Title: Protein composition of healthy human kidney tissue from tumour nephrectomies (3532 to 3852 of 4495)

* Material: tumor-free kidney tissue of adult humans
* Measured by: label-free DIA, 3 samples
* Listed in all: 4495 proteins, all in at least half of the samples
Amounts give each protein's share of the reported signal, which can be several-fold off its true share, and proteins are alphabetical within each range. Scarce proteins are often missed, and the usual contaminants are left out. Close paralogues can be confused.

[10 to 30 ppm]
AAMP (Angio-associated migratory cell protein); AAR2 (Protein AAR2 homolog); ABCD4 (Lysosomal cobalamin transporter ABCD4); ABI2 (Abl interactor 2); ACMSD (2-amino-3-carboxymuconate-6-semialdehyde decarboxylase); ADA (Adenosine deaminase); AGO2 (Protein argonaute-2); AGXT (Alanine--glyoxylate aminotransferase); AKAP8 (A-kinase anchor protein 8).
AKAP9 (A-kinase anchor protein 9); ALG11 (GDP-Man:Man(3)GlcNAc(2)-PP-Dol alpha-1,2-mannosyltransferase); ALG6 (Dolichyl pyrophosphate Man9GlcNAc2 alpha-1,3-glucosyltransferase); ALKBH5 (RNA demethylase ALKBH5); ANKIB1 (Ankyrin repeat and IBR domain-containing protein 1); AP3M2 (AP-3 complex subunit mu-2); ARAP1 (Arf-GAP with Rho-GAP domain, ANK repeat and PH domain-containing protein 1); ARG2 (Arginase-2, mitochondrial); ARHGEF5 (Rho guanine nucleotide exchange factor 5).
ARID1B (AT-rich interactive domain-containing protein 1B); ARL6 (ADP-ribosylation factor-like protein 6); ARMCX2 (Armadillo repeat-containing X-linked protein 2); ASH2L (Set1/Ash2 histone methyltransferase complex subunit ASH2); ASPG (60 kDa lysophospholipase); ATL1 (Atlastin-1); ATP6V1C2 (V-type proton ATPase subunit C 2); ATRN (Attractin); BAD (Bcl2-associated agonist of cell death).
BAZ1B (Tyrosine-protein kinase BAZ1B); BCAR1 (Breast cancer anti-estrogen resistance protein 1); BCR (Breakpoint cluster region protein); BMS1 (Ribosome biogenesis protein BMS1 homolog); BNIP3 (BCL2/adenovirus E1B 19 kDa protein-interacting protein 3); BOP1 (Ribosome biogenesis protein BOP1); BORCS5 (BLOC-1-related complex subunit 5); BSND (Barttin); C1orf198 (Uncharacterized protein C1orf198).
C8G (Complement component C8 gamma chain); C8orf82 (UPF0598 protein C8orf82); CAMK1 (Calcium/calmodulin-dependent protein kinase type 1); CAPN7 (Calpain-7); CASKIN2 (Caskin-2); CASP7 (Caspase-7); CASR (Extracellular calcium-sensing receptor); CASTOR1 (Cytosolic arginine sensor for mTORC1 subunit 1); CC2D1B (Coiled-coil and C2 domain-containing protein 1B).
CCNY (Cyclin-Y); CDC23 (Cell division cycle protein 23 homolog); CDC40 (Pre-mRNA-processing factor 17); CDH11 (Cadherin-11); CDK9 (Cyclin-dependent kinase 9); CEACAM1 (Cell adhesion molecule CEACAM1); CETN2 (Centrin-2); CHI3L1 (Chitinase-3-like protein 1); CIAO2B (Cytosolic iron-sulfur assembly component 2B).
CLEC11A (C-type lectin domain family 11 member A); CLEC3B (Tetranectin); CLIC5 (Chloride intracellular channel protein 5); COBL (Protein cordon-bleu); COG3 (Conserved oligomeric Golgi complex subunit 3); COQ8B (Atypical kinase COQ8B, mitochondrial); CPA3 (Mast cell carboxypeptidase A); CPNE2 (Copine-2); CR1 (Complement receptor type 1).
CTDP1 (RNA polymerase II subunit A C-terminal domain phosphatase); CYP8B1 (7-alpha-hydroxycholest-4-en-3-one 12-alpha-hydroxylase); DCAF1 (DDB1- and CUL4-associated factor 1); DCAF11 (DDB1- and CUL4-associated factor 11); DCAF5 (DDB1- and CUL4-associated factor 5); DCAKD (Dephospho-CoA kinase domain-containing protein); DDX3Y (ATP-dependent RNA helicase DDX3Y); DDX60 (Probable ATP-dependent RNA helicase DDX60); DENND1A (DENN domain-containing protein 1A).
DEPTOR (DEP domain-containing mTOR-interacting protein); DHRSX (Polyprenol dehydrogenase); DHX38 (Pre-mRNA-splicing factor ATP-dependent RNA helicase PRP16); DIP2B (Disco-interacting protein 2 homolog B); DOCK11 (Dedicator of cytokinesis protein 11); DOCK8 (Dedicator of cytokinesis protein 8); DTX3L (E3 ubiquitin-protein ligase DTX3L); EGLN1 (Egl nine homolog 1); EIF2B4 (Translation initiation factor eIF2B subunit delta).
ELOA (Elongin-A); ERGIC2 (Endoplasmic reticulum-Golgi intermediate compartment protein 2); ESPN (Espin); EXOG (Nuclease EXOG, mitochondrial); EXOSC6 (Exosome complex component MTR3); FAM114A1 (Protein NOXP20); FAM98C (Protein FAM98C); FCN3 (Ficolin-3); FKBP1A (Peptidyl-prolyl cis-trans isomerase FKBP1A).
FOLR2 (Folate receptor beta); FTO (Alpha-ketoglutarate-dependent dioxygenase FTO); FXN (Frataxin, mitochondrial); GABARAPL2 (Gamma-aminobutyric acid receptor-associated protein-like 2); GALNT7 (N-acetylgalactosaminyltransferase 7); GATAD2A (Transcriptional repressor p66-alpha); GGT7 (Glutathione hydrolase 7); GIPC1 (PDZ domain-containing protein GIPC1); GOLGA2 (Golgin subfamily A member 2).
GPC6 (Glypican-6); GPR107 (Protein GPR107); GPRIN3 (G protein-regulated inducer of neurite outgrowth 3); GRIPAP1 (GRIP1-associated protein 1); GRK2 (Beta-adrenergic receptor kinase 1); GRWD1 (Glutamate-rich WD repeat-containing protein 1); GTF2B (Transcription initiation factor IIB); GTF2F1 (General transcription factor IIF subunit 1); GTF3C1 (General transcription factor 3C polypeptide 1).
GTF3C2 (General transcription factor 3C polypeptide 2); GTF3C3 (General transcription factor 3C polypeptide 3); GTF3C4 (General transcription factor 3C polypeptide 4); GTF3C5 (General transcription factor 3C polypeptide 5); GTPBP1 (GTP-binding protein 1); GTPBP6 (Putative GTP-binding protein 6); HACD2 (Very-long-chain (3R)-3-hydroxyacyl-CoA dehydratase 2); HGH1 (Protein HGH1 homolog); IDI1 (Isopentenyl-diphosphate Delta-isomerase 1).
IFIT3 (Interferon-induced protein with tetratricopeptide repeats 3); IGLV3-19 (Immunoglobulin lambda variable 3-19); IGLV3-9 (Immunoglobulin lambda variable 3-9); INPP4B (Inositol polyphosphate 4-phosphatase type II); INTS1 (Integrator complex subunit 1); INTS11 (Integrator complex subunit 11); INTS13 (Integrator complex subunit 13); INTS8 (Integrator complex subunit 8); IPO9 (Importin-9).
IRAK4 (Interleukin-1 receptor-associated kinase 4); ITGA7 (Integrin alpha-7); KIAA1671 (Uncharacterized protein KIAA1671); KIF1C (Kinesin-like protein KIF1C); KIRREL1 (Kin of IRRE-like protein 1); KRI1 (Protein KRI1 homolog); LAMC3 (Laminin subunit gamma-3); LARP4 (La-related protein 4); LAS1L (Ribosomal biogenesis protein LAS1L).
LEMD3 (Inner nuclear membrane protein Man1); LRRC8A (Volume-regulated anion channel subunit LRRC8A); LRSAM1 (E3 ubiquitin-protein ligase LRSAM1); LSR (Lipolysis-stimulated lipoprotein receptor); LTBP4 (Latent-transforming growth factor beta-binding protein 4); LYRM7 (Complex III assembly factor LYRM7); MAN1B1 (Endoplasmic reticulum mannosyl-oligosaccharide 1,2-alpha-mannosidase); MAP2K3 (Dual specificity mitogen-activated protein kinase kinase 3); MCM3 (DNA replication licensing factor MCM3).
METTL3 (N(6)-adenosine-methyltransferase catalytic subunit METTL3); MICAL3 ([F-actin]-monooxygenase MICAL3); MMS19 (MMS19 nucleotide excision repair protein homolog); MOSPD2 (Motile sperm domain-containing protein 2); MPDZ (Multiple PDZ domain protein); MRC1 (Macrophage mannose receptor 1); MRC2 (C-type mannose receptor 2); MRPL30 (Large ribosomal subunit protein uL30m); MRPL32 (Large ribosomal subunit protein bL32m).
MRPS35 (Small ribosomal subunit protein mS35); MSH2 (DNA mismatch repair protein Msh2); MTMR2 (Phosphatidylinositol-3,5-bisphosphate 3-phosphatase MTMR2); MTR (Methionine synthase); MXRA7 (Matrix-remodeling-associated protein 7); MYO15B (Unconventional myosin-XVB); MYO1F (Unconventional myosin-If); MYORG (Myogenesis-regulating glycosidase); NBN (Nibrin).
NCKIPSD (NCK-interacting protein with SH3 domain); NCOA7 (Nuclear receptor coactivator 7); NDRG3 (Protein NDRG3); NDUFA5 (NADH dehydrogenase [ubiquinone] 1 alpha subcomplex subunit 5); NDUFAF5 (Arginine-hydroxylase NDUFAF5, mitochondrial); NF1 (Neurofibromin); NHERF4 (Na(+)/H(+) exchange regulatory cofactor NHE-RF4); NOS3 (Nitric oxide synthase 3); NPR3 (Atrial natriuretic peptide receptor 3).
NUDCD3 (NudC domain-containing protein 3); NUP43 (Nucleoporin Nup43); OSGEPL1 (tRNA N6-adenosine threonylcarbamoyltransferase, mitochondrial); PABPN1 (Polyadenylate-binding protein 2); PARL (Presenilin-associated rhomboid-like protein, mitochondrial); PARN (Poly(A)-specific ribonuclease PARN); PARP9 (Protein mono-ADP-ribosyltransferase PARP9); PARVB (Beta-parvin); PATL1 (Protein PAT1 homolog 1).
PBRM1 (Protein polybromo-1); PCM1 (Pericentriolar material 1 protein); PCNT (Pericentrin); PDCD11 (Protein RRP5 homolog); PGS1 (CDP-diacylglycerol--glycerol-3-phosphate 3-phosphatidyltransferase, mitochondrial); PIEZO1 (Piezo-type mechanosensitive ion channel component 1); PIGS (GPI-anchor transamidase component PIGS); PIK3C2A (Phosphatidylinositol 4-phosphate 3-kinase C2 domain-containing subunit alpha); PLCXD3 (PI-PLC X domain-containing protein 3).
PLEKHA2 (Pleckstrin homology domain-containing family A member 2); PLEKHM2 (Pleckstrin homology domain-containing family M member 2); PLPP1 (Phospholipid phosphatase 1); PPIP5K2 (Inositol hexakisphosphate and diphosphoinositol-pentakisphosphate kinase 2); PPP1R11 (E3 ubiquitin-protein ligase PPP1R11); PPP1R13L (RelA-associated inhibitor); PPP1R9B (Neurabin-2); PPP4R3A (Serine/threonine-protein phosphatase 4 regulatory subunit 3A); PPP6R1 (Serine/threonine-protein phosphatase 6 regulatory subunit 1).
PPWD1 (Peptidylprolyl isomerase domain and WD repeat-containing protein 1); PREB (Guanine nucleotide-exchange factor SEC12); PRKAB1 (5'-AMP-activated protein kinase subunit beta-1); PROM2 (Prominin-2); PRORP (Mitochondrial ribonuclease P catalytic subunit); PRPH (Peripherin); PRRC2A (Protein PRRC2A); PRUNE2 (Protein prune homolog 2); PTEN (Phosphatidylinositol 3,4,5-trisphosphate 3-phosphatase and dual-specificity protein phosphatase PTEN).
PTH1R (Parathyroid hormone/parathyroid hormone-related peptide receptor); PTK2B (Protein-tyrosine kinase 2-beta); PTPRE (Receptor-type tyrosine-protein phosphatase epsilon); PTPRF (Receptor-type tyrosine-protein phosphatase F); PTPRG (Receptor-type tyrosine-protein phosphatase gamma); PTPRS (Receptor-type tyrosine-protein phosphatase S); PXMP4 (Peroxisomal membrane protein 4); QKI (KH domain-containing RNA-binding protein QKI); QRICH1 (Transcriptional regulator QRICH1).
QRSL1 (Glutamyl-tRNA(Gln) amidotransferase subunit A, mitochondrial); QTRT1 (Queuine tRNA-ribosyltransferase catalytic subunit 1); RABEP2 (Rab GTPase-binding effector protein 2); RABGGTB (Geranylgeranyl transferase type-2 subunit beta); RALGAPA2 (Ral GTPase-activating protein subunit alpha-2); RAP1GAP (Rap1 GTPase-activating protein 1); RARRES2 (Retinoic acid receptor responder protein 2); RAVER1 (Ribonucleoprotein PTB-binding 1); RBBP5 (Retinoblastoma-binding protein 5).
RBBP7 (Histone-binding protein RBBP7); RBCK1 (RanBP-type and C3HC4-type zinc finger-containing protein 1); RBM12B (RNA-binding protein 12B); RBM15 (RNA-binding protein 15); RBM27 (RNA-binding protein 27); RCN3 (Reticulocalbin-3); RETREG2 (Reticulophagy regulator 2); RFC5 (Replication factor C subunit 5); RICTOR (Rapamycin-insensitive companion of mTOR).
RNF25 (E3 ubiquitin-protein ligase RNF25); RNLS (Renalase); RPRD2 (Regulation of nuclear pre-mRNA domain-containing protein 2); RSF1 (Remodeling and spacing factor 1); RSRC2 (Arginine/serine-rich coiled-coil protein 2); RTKN (Rhotekin); RWDD1 (RWD domain-containing protein 1); SAP130 (Histone deacetylase complex subunit SAP130); SELENOT (Thioredoxin reductase-like selenoprotein T).
SEMA3B (Semaphorin-3B); SEMA4D (Semaphorin-4D); SH3TC1 (SH3 domain and tetratricopeptide repeat-containing protein 1); SHANK3 (SH3 and multiple ankyrin repeat domains protein 3); SIN3A (Paired amphipathic helix protein Sin3a); SIPA1L1 (Signal-induced proliferation-associated 1-like protein 1); SLC12A6 (Solute carrier family 12 member 6); SLC25A36 (Solute carrier family 25 member 36); SLC6A6 (Sodium- and chloride-dependent taurine transporter).
SLC9A3 (Sodium/hydrogen exchanger 3); SLCO4C1 (Solute carrier organic anion transporter family member 4C1); SMARCC1 (SWI/SNF complex subunit SMARCC1); SMPD4 (Sphingomyelin phosphodiesterase 4); SNUPN (Snurportin-1); SORT1 (Sortilin); SPARCL1 (SPARC-like protein 1); SPTLC2 (Serine palmitoyltransferase 2); STAM2 (Signal transducing adapter molecule 2).
STAT5B (Signal transducer and activator of transcription 5B); STAU2 (Double-stranded RNA-binding protein Staufen homolog 2); STBD1 (Starch-binding domain-containing protein 1); STK10 (Serine/threonine-protein kinase 10); STK38 (Serine/threonine-protein kinase 38); STK38L (Serine/threonine-protein kinase 38-like); STRBP (Spermatid perinuclear RNA-binding protein); SULT1C4 (Sulfotransferase 1C4); SUPT6H (Transcription elongation factor SPT6).
SURF6 (Surfeit locus protein 6); SYK (Tyrosine-protein kinase SYK); SYNE1 (Nesprin-1); TAB1 (TGF-beta-activated kinase 1 and MAP3K7-binding protein 1); TACC1 (Transforming acidic coiled-coil-containing protein 1); TAOK3 (Serine/threonine-protein kinase TAO3); TBC1D10B (TBC1 domain family member 10B); TBCEL (Tubulin-specific chaperone cofactor E-like protein); TCF25 (Ribosome quality control complex subunit TCF25).
TEFM (Transcription elongation factor, mitochondrial); TEX10 (Testis-expressed protein 10); TEX264 (Testis-expressed protein 264); TFB2M (Dimethyladenosine transferase 2, mitochondrial); TFIP11 (Tuftelin-interacting protein 11); THUMPD3 (tRNA (guanine(6)-N(2))-methyltransferase THUMP3); TJP3 (Tight junction protein ZO-3); TMCC3 (Transmembrane and coiled-coil domain protein 3); TMEM72 (Transmembrane protein 72).
TMTC3 (Protein O-mannosyl-transferase TMTC3); TNPO3 (Transportin-3); TOR1A (Torsin-1A); TP53BP2 (Apoptosis-stimulating of p53 protein 2); TRAF6 (TNF receptor-associated factor 6); TRAPPC11 (Trafficking protein particle complex subunit 11); TRIM56 (E3 ubiquitin-protein ligase TRIM56); TRIP11 (Thyroid receptor-interacting protein 11); TRIP4 (Activating signal cointegrator 1).
TRMT1 (tRNA (guanine(26)-N(2))-dimethyltransferase); TRMT1L (tRNA (guanine(27)-N(2))-dimethyltransferase); TRPM4 (Transient receptor potential cation channel subfamily M member 4); TSPAN33 (Tetraspanin-33); TUBB3 (Tubulin beta-3 chain); UPF2 (Regulator of nonsense transcripts 2); UQCRH (Cytochrome b-c1 complex subunit 6, mitochondrial); VANGL1 (Vang-like protein 1); VPS41 (Vacuolar protein sorting-associated protein 41 homolog).
WDFY3 (WD repeat and FYVE domain-containing protein 3); WDR36 (WD repeat-containing protein 36); WDR59 (GATOR2 complex protein WDR59); WDR82 (WD repeat-containing protein 82); XAB2 (Pre-mRNA-splicing factor SYF1); XPO4 (Exportin-4); XPOT (Exportin-T); XRCC4 (DNA repair protein XRCC4); XRN1 (5'-3' exoribonuclease 1).
YTHDC1 (YTH domain-containing protein 1); ZC3H14 (Zinc finger CCCH domain-containing protein 14); ZFYVE16 (Zinc finger FYVE domain-containing protein 16); ZNF512B (Zinc finger protein 512B); ZSWIM8 (Zinc finger SWIM domain-containing protein 8); ZZEF1 (Zinc finger ZZ-type and EF-hand domain-containing protein 1).